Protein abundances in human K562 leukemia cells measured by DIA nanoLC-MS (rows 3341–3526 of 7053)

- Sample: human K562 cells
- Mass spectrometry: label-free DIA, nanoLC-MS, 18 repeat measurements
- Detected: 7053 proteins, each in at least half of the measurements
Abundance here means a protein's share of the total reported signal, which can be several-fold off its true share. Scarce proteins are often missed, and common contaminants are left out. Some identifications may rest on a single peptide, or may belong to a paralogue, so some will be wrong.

{"gene": "VPS72", "protein": "Vacuolar protein sorting-associated protein 72 homolog", "abundance (ppm)": 29}
{"gene": "COG7", "protein": "Conserved oligomeric Golgi complex subunit 7", "abundance (ppm)": 29}
{"gene": "TIMM21", "protein": "Mitochondrial import inner membrane translocase subunit Tim21", "abundance (ppm)": 29}
{"gene": "FASTKD1", "protein": "FAST kinase domain-containing protein 1, mitochondrial", "abundance (ppm)": 29}
{"gene": "FNBP4", "protein": "Formin-binding protein 4", "abundance (ppm)": 29}
{"gene": "KLC4", "protein": "Kinesin light chain 4", "abundance (ppm)": 29}
{"gene": "ASL", "protein": "Argininosuccinate lyase", "abundance (ppm)": 29}
{"gene": "ARFGAP3", "protein": "ADP-ribosylation factor GTPase-activating protein 3", "abundance (ppm)": 29}
{"gene": "NMI", "protein": "N-myc-interactor", "abundance (ppm)": 29}
{"gene": "MAP1S", "protein": "Microtubule-associated protein 1S", "abundance (ppm)": 29}
{"gene": "SULT1A3/SULT1A4", "protein": "Sulfotransferase 1A3", "abundance (ppm)": 29}
{"gene": "LCP2", "protein": "Lymphocyte cytosolic protein 2", "abundance (ppm)": 29}
{"gene": "POLD3", "protein": "DNA polymerase delta subunit 3", "abundance (ppm)": 29}
{"gene": "NDUFB7", "protein": "NADH dehydrogenase [ubiquinone] 1 beta subcomplex subunit 7", "abundance (ppm)": 29}
{"gene": "KATNA1", "protein": "Katanin p60 ATPase-containing subunit A1", "abundance (ppm)": 29}
{"gene": "USP16", "protein": "Ubiquitin carboxyl-terminal hydrolase 16", "abundance (ppm)": 29}
{"gene": "NFKBIB", "protein": "NF-kappa-B inhibitor beta", "abundance (ppm)": 29}
{"gene": "NOA1", "protein": "Nitric oxide-associated protein 1", "abundance (ppm)": 29}
{"gene": "GAMT", "protein": "Guanidinoacetate N-methyltransferase", "abundance (ppm)": 29}
{"gene": "PRCP", "protein": "Lysosomal Pro-X carboxypeptidase", "abundance (ppm)": 29}
{"gene": "LGALS8", "protein": "Galectin-8", "abundance (ppm)": 29}
{"gene": "SLC38A1", "protein": "Sodium-coupled neutral amino acid symporter 1", "abundance (ppm)": 29}
{"gene": "SNX15", "protein": "Sorting nexin-15", "abundance (ppm)": 28}
{"gene": "POM121", "protein": "Nuclear envelope pore membrane protein POM 121", "abundance (ppm)": 28}
{"gene": "QRSL1", "protein": "Glutamyl-tRNA(Gln) amidotransferase subunit A, mitochondrial", "abundance (ppm)": 28}
{"gene": "RNF113A", "protein": "E3 ubiquitin-protein ligase RNF113A", "abundance (ppm)": 28}
{"gene": "OSBPL3", "protein": "Oxysterol-binding protein-related protein 3", "abundance (ppm)": 28}
{"gene": "SRP19", "protein": "Signal recognition particle 19 kDa protein", "abundance (ppm)": 28}
{"gene": "GSK3B", "protein": "Glycogen synthase kinase-3 beta", "abundance (ppm)": 28}
{"gene": "CDK13", "protein": "Cyclin-dependent kinase 13", "abundance (ppm)": 28}
{"gene": "CDCA5", "protein": "Sororin", "abundance (ppm)": 28}
{"gene": "KDM1B", "protein": "Lysine-specific histone demethylase 2", "abundance (ppm)": 28}
{"gene": "DEF6", "protein": "Differentially expressed in FDCP 6 homolog", "abundance (ppm)": 28}
{"gene": "TMX2", "protein": "Thioredoxin-related transmembrane protein 2", "abundance (ppm)": 28}
{"gene": "EHMT1", "protein": "Histone-lysine N-methyltransferase EHMT1", "abundance (ppm)": 28}
{"gene": "PXN", "protein": "Paxillin", "abundance (ppm)": 28}
{"gene": "RRBP1", "protein": "Ribosome-binding protein 1", "abundance (ppm)": 28}
{"gene": "STK38", "protein": "Serine/threonine-protein kinase 38", "abundance (ppm)": 28}
{"gene": "SLC12A2", "protein": "Solute carrier family 12 member 2", "abundance (ppm)": 28}
{"gene": "ARIH1", "protein": "E3 ubiquitin-protein ligase ARIH1", "abundance (ppm)": 28}
{"gene": "RALB", "protein": "Ras-related protein Ral-B", "abundance (ppm)": 28}
{"gene": "NECTIN2", "protein": "Nectin-2", "abundance (ppm)": 28}
{"gene": "TMOD1", "protein": "Tropomodulin-1", "abundance (ppm)": 28}
{"gene": "EYA3", "protein": "Protein phosphatase EYA3", "abundance (ppm)": 28}
{"gene": "BAIAP2L1", "protein": "BAR/IMD domain-containing adapter protein 2-like 1", "abundance (ppm)": 28}
{"gene": "PLOD1", "protein": "Procollagen-lysine,2-oxoglutarate 5-dioxygenase 1", "abundance (ppm)": 28}
{"gene": "ELOA", "protein": "Elongin-A", "abundance (ppm)": 28}
{"gene": "COG2", "protein": "Conserved oligomeric Golgi complex subunit 2", "abundance (ppm)": 28}
{"gene": "PTER", "protein": "N-acetyltaurine hydrolase", "abundance (ppm)": 28}
{"gene": "PHKB", "protein": "Phosphorylase b kinase regulatory subunit beta", "abundance (ppm)": 28}
{"gene": "SLC39A10", "protein": "Zinc transporter ZIP10", "abundance (ppm)": 28}
{"gene": "LCMT1", "protein": "Leucine carboxyl methyltransferase 1", "abundance (ppm)": 28}
{"gene": "NDE1", "protein": "Nuclear distribution protein nudE homolog 1", "abundance (ppm)": 28}
{"gene": "MLST8", "protein": "Target of rapamycin complex subunit LST8", "abundance (ppm)": 28}
{"gene": "MED24", "protein": "Mediator of RNA polymerase II transcription subunit 24", "abundance (ppm)": 28}
{"gene": "GINS3", "protein": "DNA replication complex GINS protein PSF3", "abundance (ppm)": 28}
{"gene": "MAZ", "protein": "Myc-associated zinc finger protein", "abundance (ppm)": 28}
{"gene": "NISCH", "protein": "Nischarin", "abundance (ppm)": 28}
{"gene": "HECTD1", "protein": "E3 ubiquitin-protein ligase HECTD1", "abundance (ppm)": 28}
{"gene": "CAPG", "protein": "Macrophage-capping protein", "abundance (ppm)": 28}
{"gene": "PIBF1", "protein": "Progesterone-induced-blocking factor 1", "abundance (ppm)": 28}
{"gene": "PTPN7", "protein": "Tyrosine-protein phosphatase non-receptor type 7", "abundance (ppm)": 28}
{"gene": "IDH3G", "protein": "Isocitrate dehydrogenase [NAD] subunit gamma, mitochondrial", "abundance (ppm)": 28}
{"gene": "MTA1", "protein": "Metastasis-associated protein MTA1", "abundance (ppm)": 28}
{"gene": "TIMM10", "protein": "Mitochondrial import inner membrane translocase subunit Tim10", "abundance (ppm)": 28}
{"gene": "SKA1", "protein": "SKA complex subunit 1", "abundance (ppm)": 28}
{"gene": "BRCC3", "protein": "Lys-63-specific deubiquitinase BRCC36", "abundance (ppm)": 28}
{"gene": "DNAJC3", "protein": "DnaJ homolog subfamily C member 3", "abundance (ppm)": 28}
{"gene": "MON2", "protein": "Protein MON2 homolog", "abundance (ppm)": 28}
{"gene": "BRD2", "protein": "Bromodomain-containing protein 2", "abundance (ppm)": 28}
{"gene": "GTSE1", "protein": "G2 and S phase-expressed protein 1", "abundance (ppm)": 28}
{"gene": "WDCP", "protein": "WD repeat and coiled-coil-containing protein", "abundance (ppm)": 28}
{"gene": "TASOR", "protein": "Protein TASOR", "abundance (ppm)": 28}
{"gene": "GMEB2", "protein": "Glucocorticoid modulatory element-binding protein 2", "abundance (ppm)": 28}
{"gene": "SFT2D3", "protein": "Vesicle transport protein SFT2C", "abundance (ppm)": 28}
{"gene": "NIPSNAP1", "protein": "Protein NipSnap homolog 1", "abundance (ppm)": 28}
{"gene": "SMAP1", "protein": "Stromal membrane-associated protein 1", "abundance (ppm)": 28}
{"gene": "GOLIM4", "protein": "Golgi integral membrane protein 4", "abundance (ppm)": 28}
{"gene": "MICALL2", "protein": "MICAL-like protein 2", "abundance (ppm)": 28}
{"gene": "ZNF281", "protein": "Zinc finger protein 281", "abundance (ppm)": 28}
{"gene": "POLRMT", "protein": "DNA-directed RNA polymerase, mitochondrial", "abundance (ppm)": 28}
{"gene": "CHMP3", "protein": "Charged multivesicular body protein 3", "abundance (ppm)": 28}
{"gene": "RCN1", "protein": "Reticulocalbin-1", "abundance (ppm)": 28}
{"gene": "EHBP1L1", "protein": "EH domain-binding protein 1-like protein 1", "abundance (ppm)": 28}
{"gene": "EPM2AIP1", "protein": "EPM2A-interacting protein 1", "abundance (ppm)": 28}
{"gene": "METTL3", "protein": "N(6)-adenosine-methyltransferase catalytic subunit METTL3", "abundance (ppm)": 28}
{"gene": "RB1", "protein": "Retinoblastoma-associated protein", "abundance (ppm)": 27}
{"gene": "SGMS1", "protein": "Phosphatidylcholine:ceramide cholinephosphotransferase 1", "abundance (ppm)": 27}
{"gene": "ACADSB", "protein": "Short/branched chain specific acyl-CoA dehydrogenase, mitochondrial", "abundance (ppm)": 27}
{"gene": "UBR2", "protein": "E3 ubiquitin-protein ligase UBR2", "abundance (ppm)": 27}
{"gene": "TMEM123", "protein": "Porimin", "abundance (ppm)": 27}
{"gene": "ELF1", "protein": "ETS-related transcription factor Elf-1", "abundance (ppm)": 27}
{"gene": "RBL1", "protein": "Retinoblastoma-like protein 1", "abundance (ppm)": 27}
{"gene": "ELL", "protein": "RNA polymerase II elongation factor ELL", "abundance (ppm)": 27}
{"gene": "CD47", "protein": "Leukocyte surface antigen CD47", "abundance (ppm)": 27}
{"gene": "MRPS11", "protein": "Small ribosomal subunit protein uS11m", "abundance (ppm)": 27}
{"gene": "CTDP1", "protein": "RNA polymerase II subunit A C-terminal domain phosphatase", "abundance (ppm)": 27}
{"gene": "CDK7", "protein": "Cyclin-dependent kinase 7", "abundance (ppm)": 27}
{"gene": "SSBP4", "protein": "Single-stranded DNA-binding protein 4", "abundance (ppm)": 27}
{"gene": "BSDC1", "protein": "BSD domain-containing protein 1", "abundance (ppm)": 27}
{"gene": "WDR59", "protein": "GATOR2 complex protein WDR59", "abundance (ppm)": 27}
{"gene": "KANK2", "protein": "KN motif and ankyrin repeat domain-containing protein 2", "abundance (ppm)": 27}
{"gene": "BLM", "protein": "RecQ-like DNA helicase BLM", "abundance (ppm)": 27}
{"gene": "DIP2B", "protein": "Disco-interacting protein 2 homolog B", "abundance (ppm)": 27}
{"gene": "WDR6", "protein": "tRNA (34-2'-O)-methyltransferase regulator WDR6", "abundance (ppm)": 27}
{"gene": "DUSP23", "protein": "Dual specificity protein phosphatase 23", "abundance (ppm)": 27}
{"gene": "MRFAP1", "protein": "MORF4 family-associated protein 1", "abundance (ppm)": 27}
{"gene": "DHX29", "protein": "ATP-dependent RNA helicase DHX29", "abundance (ppm)": 27}
{"gene": "MRPL32", "protein": "Large ribosomal subunit protein bL32m", "abundance (ppm)": 27}
{"gene": "IRAK1", "protein": "Interleukin-1 receptor-associated kinase 1", "abundance (ppm)": 27}
{"gene": "COG5", "protein": "Conserved oligomeric Golgi complex subunit 5", "abundance (ppm)": 27}
{"gene": "SPAG7", "protein": "Sperm-associated antigen 7", "abundance (ppm)": 27}
{"gene": "SQSTM1", "protein": "Sequestosome-1", "abundance (ppm)": 27}
{"gene": "DHX57", "protein": "Putative ATP-dependent RNA helicase DHX57", "abundance (ppm)": 27}
{"gene": "NUDT4B", "protein": "Diphosphoinositol polyphosphate phosphohydrolase NUDT4B", "abundance (ppm)": 27}
{"gene": "MRPL30", "protein": "Large ribosomal subunit protein uL30m", "abundance (ppm)": 27}
{"gene": "IPO13", "protein": "Importin-13", "abundance (ppm)": 27}
{"gene": "FBXO22", "protein": "F-box only protein 22", "abundance (ppm)": 27}
{"gene": "TRIM56", "protein": "E3 ubiquitin-protein ligase TRIM56", "abundance (ppm)": 27}
{"gene": "FNTA", "protein": "Protein farnesyltransferase/geranylgeranyltransferase type-1 subunit alpha", "abundance (ppm)": 27}
{"gene": "PRUNE1", "protein": "Exopolyphosphatase PRUNE1", "abundance (ppm)": 27}
{"gene": "LONRF2", "protein": "LON peptidase N-terminal domain and RING finger protein 2", "abundance (ppm)": 27}
{"gene": "CASP8", "protein": "Caspase-8", "abundance (ppm)": 27}
{"gene": "CENPS", "protein": "Centromere protein S", "abundance (ppm)": 27}
{"gene": "IFI35", "protein": "Interferon-induced 35 kDa protein", "abundance (ppm)": 27}
{"gene": "EHD2", "protein": "EH domain-containing protein 2", "abundance (ppm)": 27}
{"gene": "ZCCHC9", "protein": "Zinc finger CCHC domain-containing protein 9", "abundance (ppm)": 27}
{"gene": "TUBGCP2", "protein": "Gamma-tubulin complex component 2", "abundance (ppm)": 27}
{"gene": "USP20", "protein": "Ubiquitin carboxyl-terminal hydrolase 20", "abundance (ppm)": 27}
{"gene": "RAB8A", "protein": "Ras-related protein Rab-8A", "abundance (ppm)": 27}
{"gene": "TBP", "protein": "TATA-box-binding protein", "abundance (ppm)": 27}
{"gene": "TRMT5", "protein": "tRNA (guanine(37)-N(1))-methyltransferase", "abundance (ppm)": 27}
{"gene": "MTHFS", "protein": "5-formyltetrahydrofolate cyclo-ligase", "abundance (ppm)": 27}
{"gene": "MAP1A", "protein": "Microtubule-associated protein 1A", "abundance (ppm)": 27}
{"gene": "RDH14", "protein": "Retinol dehydrogenase 14", "abundance (ppm)": 27}
{"gene": "STXBP5", "protein": "Syntaxin-binding protein 5", "abundance (ppm)": 27}
{"gene": "SLC25A33", "protein": "Solute carrier family 25 member 33", "abundance (ppm)": 27}
{"gene": "STON2", "protein": "Stonin-2", "abundance (ppm)": 27}
{"gene": "COPRS", "protein": "Coordinator of PRMT5 and differentiation stimulator", "abundance (ppm)": 27}
{"gene": "ALAS1", "protein": "5-aminolevulinate synthase, non-specific, mitochondrial", "abundance (ppm)": 27}
{"gene": "COMMD4", "protein": "COMM domain-containing protein 4", "abundance (ppm)": 27}
{"gene": "GTF2H4", "protein": "General transcription factor IIH subunit 4", "abundance (ppm)": 27}
{"gene": "CELF1", "protein": "CUGBP Elav-like family member 1", "abundance (ppm)": 27}
{"gene": "WASHC5", "protein": "WASH complex subunit 5", "abundance (ppm)": 27}
{"gene": "MT-ND5", "protein": "NADH-ubiquinone oxidoreductase chain 5", "abundance (ppm)": 27}
{"gene": "COQ6", "protein": "Ubiquinone biosynthesis monooxygenase COQ6, mitochondrial", "abundance (ppm)": 27}
{"gene": "SCRN3", "protein": "Secernin-3", "abundance (ppm)": 27}
{"gene": "YIF1B", "protein": "Protein YIF1B", "abundance (ppm)": 27}
{"gene": "CCNT1", "protein": "Cyclin-T1", "abundance (ppm)": 27}
{"gene": "SSNA1", "protein": "Microtubule nucleation factor SSNA1", "abundance (ppm)": 27}
{"gene": "EP300", "protein": "Histone acetyltransferase p300", "abundance (ppm)": 27}
{"gene": "MLF2", "protein": "Myeloid leukemia factor 2", "abundance (ppm)": 27}
{"gene": "INTS10", "protein": "Integrator complex subunit 10", "abundance (ppm)": 27}
{"gene": "PHC2", "protein": "Polyhomeotic-like protein 2", "abundance (ppm)": 27}
{"gene": "RNASEH2B", "protein": "Ribonuclease H2 subunit B", "abundance (ppm)": 27}
{"gene": "TTC38", "protein": "Tetratricopeptide repeat protein 38", "abundance (ppm)": 27}
{"gene": "MAGEA1", "protein": "Melanoma-associated antigen 1", "abundance (ppm)": 27}
{"gene": "MYC", "protein": "Myc proto-oncogene protein", "abundance (ppm)": 27}
{"gene": "HIP1R", "protein": "Huntingtin-interacting protein 1-related protein", "abundance (ppm)": 27}
{"gene": "ELP6", "protein": "Elongator complex protein 6", "abundance (ppm)": 27}
{"gene": "HRC", "protein": "Sarcoplasmic reticulum histidine-rich calcium-binding protein", "abundance (ppm)": 27}
{"gene": "FBXO4", "protein": "F-box only protein 4", "abundance (ppm)": 27}
{"gene": "TBC1D5", "protein": "TBC1 domain family member 5", "abundance (ppm)": 26}
{"gene": "ATG5", "protein": "Autophagy protein 5", "abundance (ppm)": 26}
{"gene": "VARS2", "protein": "Valine--tRNA ligase, mitochondrial", "abundance (ppm)": 26}
{"gene": "HDGFL2", "protein": "Hepatoma-derived growth factor-related protein 2", "abundance (ppm)": 26}
{"gene": "KIF21A", "protein": "Kinesin-like protein KIF21A", "abundance (ppm)": 26}
{"gene": "DDAH2", "protein": "Putative hydrolase DDAH2", "abundance (ppm)": 26}
{"gene": "USP36", "protein": "Ubiquitin carboxyl-terminal hydrolase 36", "abundance (ppm)": 26}
{"gene": "NSMCE2", "protein": "E3 SUMO-protein ligase NSE2", "abundance (ppm)": 26}
{"gene": "STAMBP", "protein": "STAM-binding protein", "abundance (ppm)": 26}
{"gene": "COG4", "protein": "Conserved oligomeric Golgi complex subunit 4", "abundance (ppm)": 26}
{"gene": "VPS33B", "protein": "Vacuolar protein sorting-associated protein 33B", "abundance (ppm)": 26}
{"gene": "GNE", "protein": "Bifunctional UDP-N-acetylglucosamine 2-epimerase/N-acetylmannosamine kinase", "abundance (ppm)": 26}
{"gene": "MTCL2", "protein": "Microtubule cross-linking factor 2", "abundance (ppm)": 26}
{"gene": "NPC1", "protein": "NPC intracellular cholesterol transporter 1", "abundance (ppm)": 26}
{"gene": "MAEA", "protein": "E3 ubiquitin-protein transferase MAEA", "abundance (ppm)": 26}
{"gene": "TSC22D2", "protein": "TSC22 domain family protein 2", "abundance (ppm)": 26}
{"gene": "UBAP2", "protein": "Ubiquitin-associated protein 2", "abundance (ppm)": 26}
{"gene": "POLE2", "protein": "DNA polymerase epsilon subunit 2", "abundance (ppm)": 26}
{"gene": "SZRD1", "protein": "SUZ RNA-binding domain-containing", "abundance (ppm)": 26}
{"gene": "MRPL42", "protein": "Large ribosomal subunit protein mL42", "abundance (ppm)": 26}
{"gene": "TRAPPC5", "protein": "Trafficking protein particle complex subunit 5", "abundance (ppm)": 26}
{"gene": "STEEP1", "protein": "STING ER exit protein", "abundance (ppm)": 26}
{"gene": "NAA40", "protein": "N-alpha-acetyltransferase 40", "abundance (ppm)": 26}
{"gene": "SCYL1", "protein": "N-terminal kinase-like protein", "abundance (ppm)": 26}